Title: Pot1 Protection of telomeres protein 1, Rattus norvegicus

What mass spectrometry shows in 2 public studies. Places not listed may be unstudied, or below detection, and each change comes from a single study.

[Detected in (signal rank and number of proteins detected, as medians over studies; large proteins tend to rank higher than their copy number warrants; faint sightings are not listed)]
* heart primordium | #2800 of 7200 (1 study)
* INS-1E cells | #3500 of 10000 (1 study)
* primitive heart tube | #3500 of 7100 (1 study)

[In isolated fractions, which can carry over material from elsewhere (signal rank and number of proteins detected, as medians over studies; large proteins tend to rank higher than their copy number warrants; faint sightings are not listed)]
* INS-1E cells, nucleus | #990 of 9300 (1 study)

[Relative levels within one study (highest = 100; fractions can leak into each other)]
* fractions of INS-1E cells: nucleus 100, cytoplasm 19, whole 13, membranes 4

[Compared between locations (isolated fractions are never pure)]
* membrane fraction vs total lysate — Rattus norvegicus INS-1E cells — 3.5× lower (n=3)
* nucleus vs total lysate — Rattus norvegicus INS-1E cells — 7.6× higher (n=3)